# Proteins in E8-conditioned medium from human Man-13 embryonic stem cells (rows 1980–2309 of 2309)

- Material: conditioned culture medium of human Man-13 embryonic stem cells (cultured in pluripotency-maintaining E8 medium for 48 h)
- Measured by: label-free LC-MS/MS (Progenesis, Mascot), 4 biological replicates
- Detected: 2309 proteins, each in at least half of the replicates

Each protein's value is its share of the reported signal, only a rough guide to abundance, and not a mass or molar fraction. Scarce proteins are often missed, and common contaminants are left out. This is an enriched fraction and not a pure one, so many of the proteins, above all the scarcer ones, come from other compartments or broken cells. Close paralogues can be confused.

- CUL4B [Q13620]  10 ppm, detected in 2 of 4
- hCG_1998851 [K7EKW9]  10 ppm, detected in 2 of 4
- SFRS11 [B4DTC1]  10 ppm, detected in 2 of 4
- TTBK2 [Q8IWY7]  10 ppm
- GPC6 [Q9Y625]  10 ppm, detected in 2 of 4
- CDCA8 [Q53HL2]  10 ppm, detected in 2 of 4
- BIN1 [A0A024RAF0]  10 ppm, detected in 2 of 4
- RAB2B [Q8WUD1]  10 ppm, detected in 2 of 4
- cDNA FLJ53058, highly similar to Legumain (EC 3.4.22.34) (B7Z4A4)  10 ppm, detected in 2 of 4
- Ribonuclease T2 (J3QQ64)  10 ppm, detected in 2 of 4
- PSPC1 [A0A024RDP4]  10 ppm, detected in 2 of 4
- ITGB5 [P18084]  10 ppm, detected in 2 of 4
- DDX19B [H3BQK0]  10 ppm, detected in 2 of 4
- THOC3 [Q96J01]  10 ppm, detected in 2 of 4
- SQSTM1 [Q13501]  10 ppm, detected in 2 of 4
- STRN3 [A0AV58]  10 ppm, detected in 2 of 4
- ITSN1 [Q15811]  10 ppm, detected in 2 of 4
- C9orf64 [Q5T6V7]  10 ppm, detected in 2 of 4
- CDC73 [Q6P1J9]  10 ppm, detected in 2 of 4
- HS6ST1 [A0A024RAF9]  10 ppm, detected in 2 of 4
- NRBP1 [Q9UHY1]  10 ppm
- GSPT2 [Q8IYD1]  10 ppm, detected in 2 of 4
- NRAS [P01111]  10 ppm, detected in 2 of 4
- cDNA FLJ52010, highly similar to 26S protease regulatory subunit 7 (B7Z571)  9.9 ppm, detected in 2 of 4
- pseudoTPMT [Q6I929]  9.9 ppm, detected in 2 of 4
- DNMT3B [Q9UBC3]  9.8 ppm, detected in 2 of 4
- TRIP10 [Q15642]  9.8 ppm, detected in 2 of 4
- RHOG [P84095]  9.8 ppm
- CFAP99 [D6REC4]  9.7 ppm, detected in 2 of 4
- SLC35F2 [Q8IXU6]  9.7 ppm, detected in 2 of 4
- DKFZp686C21148 [Q6MZM3]  9.7 ppm, detected in 2 of 4
- SEPTIN8 [Q92599]  9.7 ppm, detected in 2 of 4
- LAMB1 [P07942]  9.6 ppm
- FABP3 [Q6IBD7]  9.6 ppm, detected in 2 of 4
- SFRS3 [B2R6F3]  9.6 ppm, detected in 2 of 4
- WFIKKN1 [Q96NZ8]  9.5 ppm, detected in 2 of 4
- SELENBP1 [Q13228]  9.5 ppm, detected in 2 of 4
- Acetyl-CoA carboxylase (A2NX49)  9.4 ppm, detected in 2 of 4
- AP1M2 [Q9Y6Q5]  9.4 ppm, detected in 2 of 4
- TIMM8B [G3XAN8]  9.3 ppm
- DHX36 [Q9H2U1]  9.3 ppm, detected in 2 of 4
- MAPK1 [P28482]  9.2 ppm, detected in 2 of 4
- UBE2C [O00762]  9.2 ppm, detected in 2 of 4
- cDNA FLJ78346, highly similar to Homo sapiens 3-hydroxybutyrate dehydrogenase, type 2, mRNA (A8K5M0)  9.2 ppm, detected in 2 of 4
- PRDX4 [Q13162]  9.1 ppm, detected in 2 of 4
- YAP1 [P46937]  9.1 ppm, detected in 2 of 4
- FAM118B [J3KP39]  9.1 ppm, detected in 2 of 4
- BUD31 [P41223]  9 ppm, detected in 2 of 4
- cDNA FLJ53290, highly similar to Cytoplasmic dynein 1 intermediate chain 2 (B4DPZ3)  9 ppm, detected in 2 of 4
- SNX1 [Q13596]  9 ppm, detected in 2 of 4
- RNASE4 [P34096]  9 ppm, detected in 2 of 4
- RABEP1 [Q15276]  9 ppm, detected in 2 of 4
- SEZ6L2 [A0A087WYL5]  9 ppm, detected in 2 of 4
- HEL-S-54e [Q6PUJ7]  8.9 ppm, detected in 2 of 4
- LOC84661 [B4DIS3]  8.9 ppm, detected in 2 of 4
- MAP4K4 [A0A0D9SEY1]  8.8 ppm, detected in 2 of 4
- SMARCC1 [Q92922]  8.8 ppm, detected in 2 of 4
- POLR2A [A0A0C4DGZ0]  8.8 ppm, detected in 2 of 4
- TBCC [Q15814]  8.7 ppm, detected in 2 of 4
- CSPG4 [Q6UVK1]  8.7 ppm, detected in 2 of 4
- cDNA FLJ56152, highly similar to Rho guanine nucleotide exchange factor 7 (B7Z6G2)  8.7 ppm, detected in 2 of 4
- WBP11 [A0A024RAW9]  8.7 ppm, detected in 2 of 4
- cDNA FLJ51388, highly similar to SNW domain-containing protein 1 (B4DY36)  8.7 ppm, detected in 2 of 4
- GNG5 [P63218]  8.6 ppm, detected in 2 of 4
- FERMT2 [H0YJ34]  8.6 ppm, detected in 2 of 4
- cDNA FLJ52800, highly similar to Alpha-centractin (B4DXP9)  8.6 ppm, detected in 2 of 4
- ATP2B4 [A0A024R968]  8.5 ppm, detected in 2 of 4
- USP39 [A0A087X1B2]  8.5 ppm, detected in 2 of 4
- MET [A0A024R728]  8.4 ppm, detected in 2 of 4
- RAB18 [A0A087X163]  8.4 ppm, detected in 2 of 4
- DDI2 [H0YI90]  8.4 ppm, detected in 2 of 4
- VDAC1 [P21796]  8.4 ppm, detected in 2 of 4
- Actin filament-associated protein 1-like 2 (B7Z2Q0)  8.4 ppm, detected in 2 of 4
- PSMA8 [PSA7L_HUMAN]  8.4 ppm
- CELSR2 [Q9HCU4]  8.3 ppm, detected in 2 of 4
- GGA3 [Q9NZ52]  8.1 ppm, detected in 2 of 4
- KIAA0355 [K0355_HUMAN]  8.1 ppm, detected in 2 of 4
- GABARAPL2 [P60520]  8.1 ppm, detected in 2 of 4
- ATF7IP [F5GZ10]  8.1 ppm, detected in 2 of 4
- Nbla04137 [Q3LIE3]  8.1 ppm, detected in 2 of 4
- GSTZ1 [A0A0C4DFM0]  8.1 ppm, detected in 2 of 4
- AAMDC [Q9H7C9]  8.1 ppm, detected in 2 of 4
- SON [H7C1M2]  8.1 ppm, detected in 2 of 4
- RAI14 [Q9P0K7]  8.1 ppm, detected in 2 of 4
- cDNA, FLJ95782, highly similar to Homo sapiens ectodysplasin A2 isoform receptor (XEDAR), mRNA (B2RBZ9)  8.1 ppm, detected in 2 of 4
- cDNA FLJ58486, highly similar to Alpha-2 catenin (B7Z259)  8.1 ppm, detected in 2 of 4
- PCDHGA3 [Q9Y5H0]  7.9 ppm, detected in 2 of 4
- PRPF40A [H0YG38]  7.9 ppm, detected in 2 of 4
- EXT1 [Q16394]  7.9 ppm, detected in 2 of 4
- CDC42 [P60953]  7.9 ppm, detected in 2 of 4
- LZIC [A0A024R4I7]  7.8 ppm, detected in 2 of 4
- TJP2 [A0A024R233]  7.7 ppm, detected in 2 of 4
- RBMXL1 [Q96E39]  7.7 ppm, detected in 2 of 4
- EFNB1 [P98172]  7.7 ppm, detected in 2 of 4
- FKBP5 [Q2TA84]  7.7 ppm, detected in 2 of 4
- LIPA [A0A0A0MT32]  7.7 ppm, detected in 2 of 4
- ECHDC1 [Q9NTX5]  7.7 ppm, detected in 2 of 4
- PAPOLA [H0YJ00]  7.6 ppm, detected in 2 of 4
- PTK2 [Q05397]  7.6 ppm, detected in 2 of 4
- SEMG1 [P04279]  7.6 ppm, detected in 2 of 4
- TPP1 [A0A0C4DGZ9]  7.6 ppm, detected in 2 of 4
- cDNA FLJ60397, highly similar to Lysosomal protective protein (EC 3.4.16.5) (B4E324)  7.6 ppm, detected in 2 of 4
- TXLNA [P40222]  7.6 ppm, detected in 2 of 4
- AIDA [Q96BJ3]  7.6 ppm
- CCDC25 [Q7Z5U5]  7.6 ppm, detected in 2 of 4
- CCAR1 [A0A0C4DGG8]  7.5 ppm, detected in 2 of 4
- UNC13A [H7BXE5]  7.5 ppm, detected in 2 of 4
- PLEKHA5 [B4DJX4]  7.5 ppm, detected in 2 of 4
- DHPS [A0A024R7D0]  7.5 ppm, detected in 2 of 4
- LSM7 [Q9UK45]  7.5 ppm, detected in 2 of 4
- TAF1C [Q15572]  7.5 ppm, detected in 2 of 4
- ACBD3 [A0A024R3P9]  7.4 ppm, detected in 2 of 4
- cDNA FLJ34383 fis, clone HCHON1000015, highly similar to Four and a half LIM domains protein 1 (B3KRI9)  7.3 ppm, detected in 2 of 4
- MAGED2 [A0A024R9Y7]  7.3 ppm, detected in 2 of 4
- GCLM [P48507]  7.2 ppm, detected in 2 of 4
- PYGL [P06737]  7.2 ppm, detected in 2 of 4
- NPTX1 [Q15818]  7.2 ppm, detected in 2 of 4
- ADM [P35318]  7 ppm, detected in 2 of 4
- LRPPRC [P42704]  7 ppm, detected in 2 of 4
- PPP1CA [P62136]  7 ppm, detected in 2 of 4
- COPG2 [Q9UBF2]  7 ppm, detected in 2 of 4
- TRAP1 [Q12931]  7 ppm
- cDNA FLJ77957, highly similar to Homo sapiens HBS1-like (S. cerevisiae) (HBS1L), mRNA (A8K9E1)  7 ppm, detected in 2 of 4
- FLOT1 [O75955]  6.9 ppm, detected in 2 of 4
- UBE3A [Q5W7F7]  6.9 ppm, detected in 2 of 4
- FHL2 [A0A0A0MSG2]  6.8 ppm, detected in 2 of 4
- STK25 [O00506]  6.8 ppm, detected in 2 of 4
- HMBS [P08397]  6.8 ppm
- PYM1 [Q9BRP8]  6.7 ppm, detected in 2 of 4
- BCAS2 [B2R7W3]  6.7 ppm, detected in 2 of 4
- CUL2 [A0A0A0MTN0]  6.7 ppm, detected in 2 of 4
- PPP4R2 [Q9NY27]  6.7 ppm, detected in 2 of 4
- DYNLT1 [P63172]  6.6 ppm, detected in 2 of 4
- CYTSA [B2RMV2]  6.6 ppm, detected in 2 of 4
- LSM4 [U3KQK1]  6.6 ppm
- SUPT6H [Q7KZ85]  6.6 ppm, detected in 2 of 4
- WTAP [A0A087X1R4]  6.6 ppm, detected in 2 of 4
- OSBP2 [Q6ZN50]  6.6 ppm, detected in 2 of 4
- NME1 [P15531]  6.5 ppm, detected in 2 of 4
- STX3 [A0A0C4DGE4]  6.4 ppm, detected in 2 of 4
- SNX12 [A0A087X0R6]  6.4 ppm, detected in 2 of 4
- SPACIA1 [G1UCX3]  6.4 ppm, detected in 2 of 4
- ACBD7 [Q8N6N7]  6.4 ppm, detected in 2 of 4
- cDNA FLJ44205 fis, clone THYMU3001379, highly similar to 116 kDa U5 small nuclear ribonucleoprotein component (B3KWY2)  6.4 ppm, detected in 2 of 4
- cDNA FLJ60107, highly similar to DNA replication complex GINS protein PSF1 (B4DGH0)  6.3 ppm, detected in 2 of 4
- SOD2 [F5GYZ5]  6.3 ppm, detected in 2 of 4
- SMC1A [Q14683]  6.3 ppm, detected in 2 of 4
- TNPO3 [A0A024R794]  6.3 ppm, detected in 2 of 4
- EHD1 [Q9H4M9]  6.3 ppm, detected in 2 of 4
- MYO1C [O00159]  6.2 ppm, detected in 2 of 4
- ADPRHL2 [ARHL2_HUMAN]  6.2 ppm, detected in 2 of 4
- LAMB2 [A0A024R319]  6.2 ppm, detected in 2 of 4
- DDX5 [P17844]  6.2 ppm, detected in 2 of 4
- UBXN7 [O94888]  6.2 ppm, detected in 2 of 4
- VDAC2 [A2A3S1]  6.2 ppm, detected in 2 of 4
- DFFA [A0A024R4H5]  6.2 ppm, detected in 2 of 4
- TWF1 [Q12792]  6.2 ppm, detected in 2 of 4
- ACPP [A0PJ86]  6.1 ppm, detected in 2 of 4
- PRKCI [P41743]  6.1 ppm, detected in 2 of 4
- CYFIP1 [Q7L576]  6.1 ppm, detected in 2 of 4
- CHMP2B [B2RE76]  6.1 ppm, detected in 2 of 4
- MBTPS1 [Q14703]  6 ppm, detected in 2 of 4
- COX7A2 [D6RIE3]  6 ppm, detected in 2 of 4
- PAIP2 [Q9BPZ3]  6 ppm, detected in 2 of 4
- KIF5B-RET(NM_020630)_K22 [M1V490]  6 ppm, detected in 2 of 4
- cDNA FLJ40980 fis, clone UTERU2014464, highly similar to ACID CERAMIDASE (EC 3.5.1.23) (B3KUZ6)  5.9 ppm, detected in 2 of 4
- NUP153 [A0A024QZW7]  5.9 ppm, detected in 2 of 4
- SLC25A3 [A0A024RBE8]  5.9 ppm, detected in 2 of 4
- SEC31L1 [A0A024RDD3]  5.9 ppm, detected in 2 of 4
- CPNE3 [A0A024R994]  5.9 ppm, detected in 2 of 4
- cDNA FLJ53570, highly similar to Keratin, type I cytoskeletal 16 (B4E2J5)  5.9 ppm, detected in 2 of 4
- TNKS1BP1 [E9PKK0]  5.8 ppm, detected in 2 of 4
- MME [P08473]  5.8 ppm
- DIAPH1 [A0A0G2JH68]  5.8 ppm, detected in 2 of 4
- ROCK1 [Q13464]  5.8 ppm, detected in 2 of 4
- PDGFRL [Q15198]  5.7 ppm, detected in 2 of 4
- USP10 [Q14694]  5.6 ppm, detected in 2 of 4
- GNAI3 [P08754]  5.6 ppm, detected in 2 of 4
- cDNA, FLJ79014, highly similar to cAMP-dependent protein kinase, beta-catalytic subunit (EC 2.7.11.11) (B7ZA00)  5.6 ppm, detected in 2 of 4
- PSMC4 [P43686]  5.6 ppm, detected in 2 of 4
- INVS [A0A024R153]  5.6 ppm, detected in 2 of 4
- RPS25 [P62851]  5.6 ppm, detected in 2 of 4
- UTP20 [O75691]  5.5 ppm, detected in 2 of 4
- cDNA FLJ42347 fis, clone UTERU2003399, highly similar to Actin, gamma-enteric smooth muscle (B3KW67)  5.5 ppm, detected in 2 of 4
- Structural maintenance of chromosomes protein (B0AZQ4)  5.4 ppm, detected in 2 of 4
- cDNA FLJ58355, highly similar to Tyrosine-protein phosphatase non-receptor type 23 (EC 3.1.3.48) (C9JD91)  5.3 ppm, detected in 2 of 4
- EIF4A3 [P38919]  5.3 ppm, detected in 2 of 4
- cDNA FLJ16787 fis, clone PLACE6013222, weakly similar to Mus musculus RNA binding motif protein 26 (Rbm26), mRNA (Q05DK9)  5.3 ppm, detected in 2 of 4
- SRSF3 [A0A087X2D0]  5.3 ppm, detected in 2 of 4
- cDNA FLJ54017, highly similar to IWS1 homolog (B4DL52)  5.3 ppm, detected in 2 of 4
- GLUL [P15104]  5.3 ppm, detected in 2 of 4
- CBL [P22681]  5.2 ppm, detected in 2 of 4
- ICOSLG [A0N0L8]  5.2 ppm, detected in 2 of 4
- WDR48 [A0A024R2L1]  5.2 ppm, detected in 2 of 4
- PCDHB6 [Q9Y5E3]  5.1 ppm, detected in 2 of 4
- ADGRL2 [B1ALU3]  5.1 ppm, detected in 2 of 4
- cDNA, FLJ96428, highly similar to Homo sapiens proteasome (prosome, macropain) 26S subunit, non-ATPase, 7 (Mov34 homolog) (PSMD7), mRNA (B2RD27)  5.1 ppm, detected in 2 of 4
- Annexin (B2R657)  5.1 ppm, detected in 2 of 4
- SALL4 [Q9UJQ4]  5 ppm, detected in 2 of 4
- OSTF1 [Q92882]  5 ppm, detected in 2 of 4
- AP3D1 [O14617]  5 ppm, detected in 2 of 4
- AURKB [Q96GD4]  5 ppm, detected in 2 of 4
- ACSL3 [A0A024R497]  5 ppm, detected in 2 of 4
- CCNK [A0A024R6K1]  5 ppm, detected in 2 of 4
- STAM2 [O75886]  4.9 ppm, detected in 2 of 4
- GPHN [H0YJ30]  4.9 ppm, detected in 2 of 4
- AZGP1 [P25311]  4.9 ppm, detected in 2 of 4
- RAB8B [H0YL94]  4.8 ppm, detected in 2 of 4
- KLHL11 [A0A024R1T8]  4.8 ppm, detected in 2 of 4
- ARFIP1 [P53367]  4.8 ppm, detected in 2 of 4
- RBPSUH [A0A024R9Q8]  4.8 ppm, detected in 2 of 4
- CCDC89 [Q8N998]  4.8 ppm, detected in 2 of 4
- KRAS [P01116]  4.7 ppm, detected in 2 of 4
- TM9SF2 [A0A024QYR8]  4.7 ppm, detected in 2 of 4
- CLNS1A [P54105]  4.7 ppm, detected in 2 of 4
- UPF3B [A0A087WYC8]  4.7 ppm, detected in 2 of 4
- COX4I1 [H3BN72]  4.7 ppm, detected in 2 of 4
- NRCAM [Q92823]  4.7 ppm, detected in 2 of 4
- MBD3 [A0A0A0MTS6]  4.6 ppm, detected in 2 of 4
- MRC2 [Q9UBG0]  4.6 ppm, detected in 2 of 4
- TSPAN14 [A6NEP9]  4.6 ppm, detected in 2 of 4
- MARS1 [P56192]  4.6 ppm, detected in 2 of 4
- DAK [A0A024R529]  4.5 ppm, detected in 2 of 4
- AK3 [Q9UIJ7]  4.5 ppm, detected in 2 of 4
- cDNA, FLJ93375, highly similar to Homo sapiens ZW10, kinetochore associated, homolog (Drosophila) (ZW10), mRNA (B2R7C2)  4.5 ppm, detected in 2 of 4
- TSC22D1 [Q15714]  4.5 ppm, detected in 2 of 4
- CAND2 [O75155]  4.5 ppm, detected in 2 of 4
- CACHD1 [Q5VU97]  4.5 ppm, detected in 2 of 4
- SEMA6D [Q8NFY4]  4.4 ppm, detected in 2 of 4
- GINS3 [A0A0S2Z5L0]  4.4 ppm, detected in 2 of 4
- DKFZp667N107 [Q69YJ6]  4.3 ppm, detected in 2 of 4
- DNMT1 [A0A024R7E3]  4.3 ppm, detected in 2 of 4
- UGGT1 [Q9NYU2]  4.3 ppm, detected in 2 of 4
- RBM17 [Q5W009]  4.2 ppm, detected in 2 of 4
- ARIH2 [O95376]  4.2 ppm, detected in 2 of 4
- PCOLCE2 [Q9UKZ9]  4.2 ppm, detected in 2 of 4
- RFC3 [A0A024RDQ8]  4.2 ppm, detected in 2 of 4
- IGFBP5 [A0A024R433]  4.1 ppm, detected in 2 of 4
- HKDC1 [Q2TB90]  4.1 ppm, detected in 2 of 4
- KIFBP [Q96EK5]  4 ppm, detected in 2 of 4
- MPDZ [O75970]  4 ppm, detected in 2 of 4
- SH3PXD2B [A1X283]  4 ppm, detected in 2 of 4
- FDFT1 [B4DND3]  4 ppm, detected in 2 of 4
- NXN [Q6DKJ4]  3.9 ppm, detected in 2 of 4
- 40S ribosomal protein S15a (H3BN98)  3.9 ppm, detected in 2 of 4
- ATP6V1B1 [P15313]  3.9 ppm, detected in 2 of 4
- HUWE1 [A0A024R9W5]  3.9 ppm, detected in 2 of 4
- BRD4 [O60885]  3.9 ppm, detected in 2 of 4
- MTMR12 [Q9C0I1]  3.9 ppm, detected in 2 of 4
- RAB14 [P61106]  3.8 ppm, detected in 2 of 4
- IQGAP3 [Q86VI3]  3.8 ppm, detected in 2 of 4
- DERA [Q9Y315]  3.7 ppm, detected in 2 of 4
- SP100 [P23497]  3.6 ppm, detected in 2 of 4
- YTHDF3 [Q7Z739]  3.6 ppm, detected in 2 of 4
- cDNA FLJ57898, highly similar to Adaptor-relatedprotein complex 1 mu-1 subunit (B4DDG7)  3.6 ppm, detected in 2 of 4
- FAM62A [A0A024RB16]  3.6 ppm, detected in 2 of 4
- Mannose-6-phosphate isomerase (B4DW50)  3.6 ppm, detected in 2 of 4
- KIAA1549 [Q9HCM3]  3.6 ppm, detected in 2 of 4
- ATP2A2 [A0A0S2Z3L2]  3.6 ppm, detected in 2 of 4
- IGFBP7 [A0A024RDA6]  3.6 ppm, detected in 2 of 4
- TRIM2 [Q9C040]  3.5 ppm, detected in 2 of 4
- PROCR [A0A0U1RQQ4]  3.5 ppm, detected in 2 of 4
- SDC4-ROS1_S4 [M1VKI3]  3.5 ppm, detected in 2 of 4
- DPYSL5 [Q9BPU6]  3.5 ppm, detected in 2 of 4
- HMCN1 [Q96RW7]  3.5 ppm, detected in 2 of 4
- ANLN [C9JJT6]  3.5 ppm, detected in 2 of 4
- FAK [A0A059VC25]  3.4 ppm, detected in 2 of 4
- GARS-AIRS-GART (O14660)  3.4 ppm, detected in 2 of 4
- GMFG [M0QYG8]  3.3 ppm, detected in 2 of 4
- cDNA FLJ46788 fis, clone TRACH3028855, highly similar to Pseudouridylate synthase 7 homolog (EC 5.4.99.-) (A3R6R7)  3.3 ppm, detected in 2 of 4
- FAM98A [I6L9E8]  3.3 ppm, detected in 2 of 4
- PRKAR2A [A0A024R2W3]  3.3 ppm, detected in 2 of 4
- cDNA FLJ55534, highly similar to 4-trimethylaminobutyraldehyde dehydrogenase (EC 1.2.1.47) (B4DE91)  3.2 ppm, detected in 2 of 4
- RBM15 [A0A087WWP4]  3.1 ppm, detected in 2 of 4
- cDNA FLJ60304, highly similar to Rab GTPase-binding effector protein 1 (B4DMM4)  3.1 ppm, detected in 2 of 4
- cDNA FLJ52695, highly similar to Alpha-centractin (B4DMT4)  3.1 ppm, detected in 2 of 4
- TAGLN3 [Q9UI15]  3 ppm, detected in 2 of 4
- SCYL2 [A0A0U1RQQ9]  3 ppm, detected in 2 of 4
- LAMC3 [Q9Y6N6]  3 ppm, detected in 2 of 4
- S100A4 [P26447]  3 ppm, detected in 2 of 4
- PHB2 [Q99623]  3 ppm, detected in 2 of 4
- VIL1 [P09327]  3 ppm, detected in 2 of 4
- RBM12 [Q9NTZ6]  3 ppm, detected in 2 of 4
- CIRBP [Q14011]  2.9 ppm, detected in 2 of 4
- IGF2BP3 [O00425]  2.9 ppm, detected in 2 of 4
- AGO4 [Q9HCK5]  2.8 ppm, detected in 2 of 4
- SRP72 [A0PJJ5]  2.8 ppm, detected in 2 of 4
- GPRC5B [A0A024QYX2]  2.8 ppm, detected in 2 of 4
- SLC29A1 [Q99808]  2.8 ppm, detected in 2 of 4
- TUFM [P49411]  2.7 ppm, detected in 2 of 4
- TPAP [A0ZTA0]  2.7 ppm, detected in 2 of 4
- DDX27 [Q96GQ7]  2.7 ppm, detected in 2 of 4
- GIPC1 [A0A024R7I0]  2.7 ppm, detected in 2 of 4
- ERBB3 [A0A024RB84]  2.6 ppm, detected in 2 of 4
- SPP2 [Q13103]  2.5 ppm, detected in 2 of 4
- CNOT1 [A5YKK6]  2.5 ppm, detected in 2 of 4
- HSP90AB1 [Q6PK50]  2.5 ppm, detected in 2 of 4
- CBLN1 [H3BQD0]  2.5 ppm, detected in 2 of 4
- EIF2B2 [P49770]  2.4 ppm, detected in 2 of 4
- cDNA FLJ43092 fis, clone COLON2002520, highly similar to Myosin-14 (B3KWH4)  2.4 ppm, detected in 2 of 4
- HEXIM1 [O94992]  2.4 ppm, detected in 2 of 4
- TUBAL3 [A6NHL2]  2.4 ppm, detected in 2 of 4
- cDNA FLJ56705, highly similar to Guanine nucleotide-binding protein subunit beta 2-like 1 (B4E0C3)  2.2 ppm, detected in 2 of 4
- cDNA FLJ34439 fis, clone HLUNG2001146, highly similar to Splicing factor, arginine/serine-rich 12 (B3KRJ9)  2.2 ppm, detected in 2 of 4
- cDNA FLJ51525, highly similar to Homo sapiens aldehyde dehydrogenase 16 family, member A1 (ALDH16A1), mRNA (B4DQ15)  2.2 ppm, detected in 2 of 4
- AGO1 [Q9UL18]  2 ppm, detected in 2 of 4
- FKSG42 [Q9BZ74]  2 ppm, detected in 2 of 4
- GNAS [Q5JWF2]  1.9 ppm, detected in 2 of 4
- OLFM3 [Q96PB7]  1.8 ppm, detected in 2 of 4
- cDNA FLJ61590, moderately similar to Pleckstrin homology domain-containing family A member 5 (B4DHK5)  1.8 ppm, detected in 2 of 4
- cDNA FLJ38581 fis, clone HCHON2008672, highly similar to Insulin-like growth factor-binding protein 3 (B3KTQ0)  1.8 ppm, detected in 2 of 4
- CDC40 [H0UI46]  1.7 ppm, detected in 2 of 4
- Calponin (K7ES69)  1.7 ppm, detected in 2 of 4
- cDNA FLJ55694, highly similar to Dipeptidyl-peptidase 1 (EC 3.4.14.1) (I3V9S3)  1.7 ppm, detected in 2 of 4
- FZD8 [Q9H461]  1.6 ppm, detected in 2 of 4
- cDNA FLJ51163, highly similar to DNA damage-binding protein 1 (B7Z859)  1.6 ppm, detected in 2 of 4
- cDNA, FLJ93149, highly similar to Homo sapiens frizzled-related protein (FRZB), mRNA (B2R6W4)  1.5 ppm, detected in 2 of 4
- RAC2 [P15153]  1.5 ppm, detected in 2 of 4
- cDNA FLJ10524 fis, clone NT2RP2000880, highly similar to Eukaryotic translation initiation factor 5B (B3KM86)  1.4 ppm, detected in 2 of 4
- cDNA FLJ58495, highly similar to Adapter-relatedprotein complex 1 beta-1 subunit (B4DKH5)  1.4 ppm, detected in 2 of 4
- Heavy chain of factor I (Q6LAM1)  1.2 ppm, detected in 2 of 4
- CUL4A [Q13619]  1.2 ppm, detected in 2 of 4
- MTR [Q99707]  1.2 ppm, detected in 2 of 4
- TRIM24 [A0A024R784]  1 ppm, detected in 2 of 4
- POLR1C [H0Y723]  0.94 ppm, detected in 2 of 4
- PRRC1 [Q96M27]  0.88 ppm, detected in 2 of 4
- MAPRE3 [Q9UPY8]  0.51 ppm, detected in 2 of 4
- KDM3B [Q7LBC6]  0.42 ppm, detected in 2 of 4
- CHRNA5 [H7BYM0]  0.4 ppm, detected in 2 of 4
- cDNA FLJ58078, highly similar to Tyrosine-protein phosphatase non-receptortype 23 (EC 3.1.3.48) (B4DST5)  0.28 ppm, detected in 2 of 4